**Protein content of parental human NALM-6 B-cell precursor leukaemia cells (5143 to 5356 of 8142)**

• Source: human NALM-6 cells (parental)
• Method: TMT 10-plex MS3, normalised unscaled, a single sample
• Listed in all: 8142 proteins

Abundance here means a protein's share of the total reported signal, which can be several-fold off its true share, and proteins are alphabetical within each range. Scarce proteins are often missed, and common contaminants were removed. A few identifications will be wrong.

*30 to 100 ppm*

| gene | accession | description |
| --- | --- | --- |
| ACOT8 | O14734 | Acyl-coenzyme A thioesterase 8 |
| COMMD10 | Q9Y6G5 | COMM domain-containing protein 10 |
| FEM1B | Q9UK73 | Protein fem-1 homolog B |
| LRIG1 | Q96JA1 | Leucine-rich repeats and immunoglobulin-like domains protein 1 |
| MBOAT7 | Q96N66 | Membrane-bound acylglycerophosphatidylinositol O-acyltransferase MBOAT7 |
| MT-CO1 | P00395 | Cytochrome c oxidase subunit 1 |
| MVP | Q14764 | Major vault protein |
| NFIC | P08651 | Nuclear factor 1 C-type |
| PIP4P1 | Q86T03 | Type 1 phosphatidylinositol 4,5-bisphosphate 4-phosphatase |
| RNPC3 | Q96LT9 | RNA-binding region-containing protein 3 |
| SERINC1 | Q9NRX5 | Serine incorporator 1 |
| STX6 | O43752 | Syntaxin-6 |
| TBPL1 | P62380 | TATA box-binding protein-like 1 |
| VKORC1L1 | Q8N0U8 | Vitamin K epoxide reductase complex subunit 1-like protein 1 |

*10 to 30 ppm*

| gene | accession | protein name |
| --- | --- | --- |
| AC027796.3 | GENCDS_ENST00000572919.1 |  |
| ACOX3 | O15254 | Peroxisomal acyl-coenzyme A oxidase 3 |
| AMBRA1 | Q9C0C7 | Activating molecule in BECN1-regulated autophagy protein 1 |
| ANKRD40 | Q6AI12 | Ankyrin repeat domain-containing protein 40 |
| ANKRD54 | Q6NXT1 | Ankyrin repeat domain-containing protein 54 |
| AP001781.2 | GENCDS_ENST00000622211.4 |  |
| ARHGEF12 | Q9NZN5 | Rho guanine nucleotide exchange factor 12 |
| ASCC1 | Q8N9N2 | Activating signal cointegrator 1 complex subunit 1 |
| ATF7 | P17544 | Cyclic AMP-dependent transcription factor ATF-7 |
| ATG101 | Q9BSB4 | Autophagy-related protein 101 |
| ATRN | O75882 | Attractin |
| ATXN7 | O15265 | Ataxin-7 |
| B3GAT3 | O94766 | Galactosylgalactosylxylosylprotein 3-beta-glucuronosyltransferase 3 |
| BCAP29 | Q9UHQ4 | B-cell receptor-associated protein 29 |
| BCKDK | O14874 | Branched-chain alpha-ketoacid dehydrogenase kinase |
| BLOC1S2 | Q6QNY1 | Biogenesis of lysosome-related organelles complex 1 subunit 2 |
| BRAF | P15056 | Serine/threonine-protein kinase B-raf |
| C11orf68 | Q9H3H3 | UPF0696 protein C11orf68 |
| C18orf32 | Q8TCD1 | UPF0729 protein C18orf32 |
| C19orf25 | Q9UFG5 | UPF0449 protein C19orf25 |
| C1D | Q13901 | Nuclear nucleic acid-binding protein C1D |
| CAMKMT | Q7Z624 | Calmodulin-lysine N-methyltransferase |
| CCDC174 | Q6PII3 | Coiled-coil domain-containing protein 174 |
| CCNL1 | Q9UK58 | Cyclin-L1 |
| CDK8 | P49336 | Cyclin-dependent kinase 8 |
| CDS2 | O95674 | Phosphatidate cytidylyltransferase 2 |
| CFL2 | Q9Y281 | Cofilin-2 |
| CHAC2 | Q8WUX2 | Glutathione-specific gamma-glutamylcyclotransferase 2 |
| CHCHD6 | Q9BRQ6 | MICOS complex subunit MIC25 |
| CHRAC1 | Q9NRG0 | Chromatin accessibility complex protein 1 |
| COA3 | Q9Y2R0 | Cytochrome c oxidase assembly factor 3 homolog, mitochondrial |
| COMMD7 | Q86VX2 | COMM domain-containing protein 7 |
| COP1 | Q8NHY2 | E3 ubiquitin-protein ligase COP1 |
| CORO2A | Q92828 | Coronin-2A |
| CPM | P14384 | Carboxypeptidase M |
| CTTNBP2NL | Q9P2B4 | CTTNBP2 N-terminal-like protein |
| CYTH2 | Q99418 | Cytohesin-2 |
| DENND3 | A2RUS2 | DENN domain-containing protein 3 |
| DHRS7B | Q6IAN0 | Dehydrogenase/reductase SDR family member 7B |
| DNAH1 | Q9P2D7 | Dynein axonemal heavy chain 1 |
| DPH6 | Q7L8W6 | Diphthine--ammonia ligase |
| DPY30 | Q9C005 | Protein dpy-30 homolog |
| DUSP12 | Q9UNI6 | Dual specificity protein phosphatase 12 |
| DYNLT1 | P63172 | Dynein light chain Tctex-type 1 |
| EDEM3 | Q9BZQ6 | ER degradation-enhancing alpha-mannosidase-like protein 3 |
| EEF1AKMT4-ECE2 | P0DPD8 | EEF1AKMT4-ECE2 readthrough transcript protein |
| EIF1AD | Q8N9N8 | Probable RNA-binding protein EIF1AD |
| ENY2 | Q9NPA8 | Transcription and mRNA export factor ENY2 |
| EPC2 | Q52LR7 | Enhancer of polycomb homolog 2 |
| EPM2AIP1 | Q7L775 | EPM2A-interacting protein 1 |
| FAM118A | Q9NWS6 | Protein FAM118A |
| FAM177A1 | Q8N128 | Protein FAM177A1 |
| FAM83D | Q9H4H8 | Protein FAM83D |
| FBXL12 | Q9NXK8 | F-box/LRR-repeat protein 12 |
| FBXO9 | Q9UK97 | F-box only protein 9 |
| FN3K | Q9H479 | Fructosamine-3-kinase |
| FUT8 | Q9BYC5 | Alpha-(1,6)-fucosyltransferase |
| FYN | P06241 | Tyrosine-protein kinase Fyn |
| GAS7 | O60861 | Growth arrest-specific protein 7 |
| GEN1 | Q17RS7 | Flap endonuclease GEN homolog 1 |
| GHDC | Q8N2G8 | GH3 domain-containing protein |
| GM2A | P17900 | Ganglioside GM2 activator |
| GNA15 | P30679 | Guanine nucleotide-binding protein subunit alpha-15 |
| GON7 | Q9BXV9 | EKC/KEOPS complex subunit GON7 |
| GPAA1 | O43292 | GPI-anchor transamidase component GPAA1 |
| GTF2A2 | P52657 | Transcription initiation factor IIA subunit 2 |
| GTPBP3 | Q969Y2 | 5-taurinomethyluridine-[tRNA] synthase subunit GTPB3, mitochondrial |
| HABP2 | Q14520 | Factor VII-activating protease |
| HACD2 | Q6Y1H2 | Very-long-chain (3R)-3-hydroxyacyl-CoA dehydratase 2 |
| HASPIN | Q8TF76 | Serine/threonine-protein kinase haspin |
| HIKESHI | Q53FT3 | Protein Hikeshi |
| IGF1R | P08069 | Insulin-like growth factor 1 receptor |
| IKZF2 | Q9UKS7 | Zinc finger protein Helios |
| INPP1 | P49441 | Inositol polyphosphate 1-phosphatase |
| INPP5K | Q9BT40 | Inositol polyphosphate 5-phosphatase K |
| ISCA1 | Q9BUE6 | Iron-sulfur cluster assembly 1 homolog, mitochondrial |
| ITPRIP | Q8IWB1 | Inositol 1,4,5-trisphosphate receptor-interacting protein |
| JUND | P17535 | Transcription factor JunD |
| KBTBD8 | Q8NFY9 | Kelch repeat and BTB domain-containing protein 8 |
| KCTD18 | Q6PI47 | BTB/POZ domain-containing protein KCTD18 |
| KCTD5 | Q9NXV2 | BTB/POZ domain-containing protein KCTD5 |
| KIAA1191 | Q96A73 | Putative monooxygenase p33MONOX |
| KLHL12 | Q53G59 | Kelch-like protein 12 |
| KLHL36 | Q8N4N3 | Kelch-like protein 36 |
| KSR1 | Q8IVT5 | Kinase suppressor of Ras 1 |
| LAMTOR3 | Q9UHA4 | Ragulator complex protein LAMTOR3 |
| LCK | P06239 | Tyrosine-protein kinase Lck |
| LHPP | Q9H008 | Phospholysine phosphohistidine inorganic pyrophosphate phosphatase |
| LRRC14 | Q15048 | Leucine-rich repeat-containing protein 14 |
| LSM3 | P62310 | U6 snRNA-associated Sm-like protein LSm3 |
| MAD2L2 | Q9UI95 | Mitotic spindle assembly checkpoint protein MAD2B |
| MAU2 | Q9Y6X3 | MAU2 chromatid cohesion factor homolog |
| MBIP | Q9NS73 | MAP3K12-binding inhibitory protein 1 |
| MCM8 | Q9UJA3 | DNA helicase MCM8 |
| MED28 | Q9H204 | Mediator of RNA polymerase II transcription subunit 28 |
| MED29 | Q9NX70 | Mediator of RNA polymerase II transcription subunit 29 |
| METTL5 | Q9NRN9 | rRNA N(6)-adenosine-methyltransferase METTL5 |
| MGAT1 | P26572 | Alpha-1,3-mannosyl-glycoprotein 2-beta-N-acetylglucosaminyltransferase |
| MGST3 | O14880 | Glutathione S-transferase 3, mitochondrial |
| MITD1 | Q8WV92 | MIT domain-containing protein 1 |
| MKRN1 | Q9UHC7 | E3 ubiquitin-protein ligase makorin-1 |
| MMAA | Q8IVH4 | Methylmalonic aciduria type A protein, mitochondrial |
| MPC2 | O95563 | Mitochondrial pyruvate carrier 2 |
| MRPL14 | Q6P1L8 | Large ribosomal subunit protein uL14m |
| MRPL17 | Q9NRX2 | Large ribosomal subunit protein bL17m |
| MSL2 | Q9HCI7 | E3 ubiquitin-protein ligase MSL2 |
| MTFR2 | Q6P444 | Mitochondrial fission regulator 2 |
| MTHFSD | Q2M296 | Methenyltetrahydrofolate synthase domain-containing protein |
| MUL1 | Q969V5 | Mitochondrial ubiquitin ligase activator of NFKB 1 |
| MYC | P01106 | Myc proto-oncogene protein |
| MYO9A | B2RTY4 | Unconventional myosin-IXa |
| NAA20 | P61599 | N-alpha-acetyltransferase 20 |
| NADK | O95544 | NAD kinase |
| NEXN | Q0ZGT2 | Nexilin |
| NFU1 | Q9UMS0 | NFU1 iron-sulfur cluster scaffold homolog, mitochondrial |
| NME3 | Q13232 | Nucleoside diphosphate kinase 3 |
| NUDT2 | P50583 | Bis(5'-nucleosyl)-tetraphosphatase [asymmetrical] |
| PARP12 | Q9H0J9 | Protein mono-ADP-ribosyltransferase PARP12 |
| PCYOX1L | Q8NBM8 | Prenylcysteine oxidase 1-like |
| PDCD2 | Q16342 | Programmed cell death protein 2 |
| PECR | Q9BY49 | Peroxisomal trans-2-enoyl-CoA reductase |
| PHACTR4 | Q8IZ21 | Phosphatase and actin regulator 4 |
| PHC3 | Q8NDX5 | Polyhomeotic-like protein 3 |
| PHLDB1 | Q86UU1 | Pleckstrin homology-like domain family B member 1 |
| PITPNC1 | Q9UKF7 | Cytoplasmic phosphatidylinositol transfer protein 1 |
| PLEKHA5 | Q9HAU0 | Pleckstrin homology domain-containing family A member 5 |
| PLEKHM2 | Q8IWE5 | Pleckstrin homology domain-containing family M member 2 |
| POLR1D | GENCDS_ENST00000399697.7 | RNA polymerase I subunit D |
| POMP | Q9Y244 | Proteasome maturation protein |
| PPP1R13L | Q8WUF5 | RelA-associated inhibitor |
| PRAME | P78395 | Melanoma antigen preferentially expressed in tumors |
| PSMG3 | Q9BT73 | Proteasome assembly chaperone 3 |
| PTAR1 | Q7Z6K3 | Protein prenyltransferase alpha subunit repeat-containing protein 1 |
| PTPN18 | Q99952 | Tyrosine-protein phosphatase non-receptor type 18 |
| R3HCC1 | Q9Y3T6 | R3H and coiled-coil domain-containing protein 1 |
| RAB34 | GENCDS_ENST00000301043.10 | RAB34, member RAS oncogene family |
| RAD1 | O60671 | Cell cycle checkpoint protein RAD1 |
| RBM23 | Q86U06 | Probable RNA-binding protein 23 |
| REEP4 | Q9H6H4 | Receptor expression-enhancing protein 4 |
| REST | Q13127 | RE1-silencing transcription factor |
| RETREG3 | Q86VR2 | Reticulophagy regulator 3 |
| RFXAP | O00287 | Regulatory factor X-associated protein |
| RPUSD4 | Q96CM3 | Pseudouridylate synthase RPUSD4, mitochondrial |
| RRM2B | Q7LG56 | Ribonucleoside-diphosphate reductase subunit M2 B |
| SAMD4B | Q5PRF9 | Protein Smaug homolog 2 |
| SCAPER | Q9BY12 | S phase cyclin A-associated protein in the endoplasmic reticulum |
| SCO2 | O43819 | Protein SCO2 homolog, mitochondrial |
| SDHAF2 | Q9NX18 | Succinate dehydrogenase assembly factor 2, mitochondrial |
| SELENOO | Q9BVL4 | Protein adenylyltransferase SelO, mitochondrial |
| SERPINF1 | P36955 | Pigment epithelium-derived factor |
| SHARPIN | Q9H0F6 | Sharpin |
| SIL1 | Q9H173 | Nucleotide exchange factor SIL1 |
| SIRT3 | Q9NTG7 | NAD-dependent protein deacetylase sirtuin-3, mitochondrial |
| SKIL | P12757 | Ski-like protein |
| SKP2 | Q13309 | S-phase kinase-associated protein 2 |
| SLC25A30 | Q5SVS4 | Kidney mitochondrial carrier protein 1 |
| SLC25A46 | Q96AG3 | Mitochondrial outer membrane protein SLC25A46 |
| SLC26A6 | Q9BXS9 | Solute carrier family 26 member 6 |
| SLC38A2 | Q96QD8 | Sodium-coupled neutral amino acid symporter 2 |
| SLC43A3 | Q8NBI5 | Equilibrative nucleobase transporter 1 |
| SMYD5 | Q6GMV2 | Protein-lysine N-trimethyltransferase SMYD5 |
| SNAPC1 | Q16533 | snRNA-activating protein complex subunit 1 |
| SNAPC4 | Q5SXM2 | snRNA-activating protein complex subunit 4 |
| SNRK | Q9NRH2 | SNF-related serine/threonine-protein kinase |
| SP140L | Q9H930 | Nuclear body protein SP140-like protein |
| STX3 | Q13277 | Syntaxin-3 |
| SZRD1 | Q7Z422 | SUZ RNA-binding domain-containing |
| TBCK | Q8TEA7 | TBC domain-containing protein kinase-like protein |
| TCP11L1 | Q9NUJ3 | T-complex protein 11-like protein 1 |
| THG1L | Q9NWX6 | Probable tRNA(His) guanylyltransferase |
| TMEM65 | Q6PI78 | Transmembrane protein 65 |
| TMEM68 | Q96MH6 | DGAT1/2-independent enzyme synthesizing storage lipids |
| TNIP1 | Q15025 | TNFAIP3-interacting protein 1 |
| TOMM7 | Q9P0U1 | Mitochondrial import receptor subunit TOM7 homolog |
| TRIM38 | O00635 | E3 ubiquitin-protein ligase TRIM38 |
| TRPM2 | O94759 | Transient receptor potential cation channel subfamily M member 2 |
| TSPYL1 | Q9H0U9 | Testis-specific Y-encoded-like protein 1 |
| TUBA8 | Q9NY65 | Tubulin alpha-8 chain |
| UBE2G2 | P60604 | Ubiquitin-conjugating enzyme E2 G2 |
| UBE3B | Q7Z3V4 | Ubiquitin-protein ligase E3B |
| UBL5 | Q9BZL1 | Ubiquitin-like protein 5 |
| ULK3 | Q6PHR2 | Serine/threonine-protein kinase ULK3 |
| UNC93B1 | Q9H1C4 | Protein unc-93 homolog B1 |
| UPF3A | Q9H1J1 | Regulator of nonsense transcripts 3A |
| UROS | GENCDS_ENST00000368786.5 | uroporphyrinogen III synthase |
| VPS26B | Q4G0F5 | Vacuolar protein sorting-associated protein 26B |
| VTI1A | Q96AJ9 | Vesicle transport through interaction with t-SNAREs homolog 1A |
| VTI1B | Q9UEU0 | Vesicle transport through interaction with t-SNAREs homolog 1B |
| WDR45 | Q9Y484 | WD repeat domain phosphoinositide-interacting protein 4 |
| XXYLT1 | Q8NBI6 | Xyloside xylosyltransferase 1 |
| ZBTB1 | Q9Y2K1 | Zinc finger and BTB domain-containing protein 1 |
| ZDHHC13 | Q8IUH4 | Palmitoyltransferase ZDHHC13 |
| ZDHHC20 | Q5W0Z9 | Palmitoyltransferase ZDHHC20 |
| ZEB1 | P37275 | Zinc finger E-box-binding homeobox 1 |
| ZNF407 | Q9C0G0 | Zinc finger protein 407 |
| ZNF627 | Q7L945 | Zinc finger protein 627 |
| ZNF629 | Q9UEG4 | Zinc finger protein 629 |
| ZNF8 | P17098 | Zinc finger protein 8 |
| ZNHIT2 | Q9UHR6 | Zinc finger HIT domain-containing protein 2 |
| ZSWIM8 | A7E2V4 | Zinc finger SWIM domain-containing protein 8 |